60S ribosomal protein L23a (RL23A), Salmo salar [B5XDA7]

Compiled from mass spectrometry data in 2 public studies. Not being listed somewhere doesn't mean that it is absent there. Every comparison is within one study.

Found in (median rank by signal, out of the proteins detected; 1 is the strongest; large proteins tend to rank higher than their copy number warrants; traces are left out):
• pituitary gland	no. 100 of 9400 (1 study)
• telencephalon	no. 360 of 9700 (1 study)
• optic tectum	no. 900 of 9400 (1 study)
• skin mucus	no. 320 of 860 (1 study)
• cerebellum	no. 1200 of 9300 (1 study)
• medulla oblongata	no. 1300 of 9100 (1 study)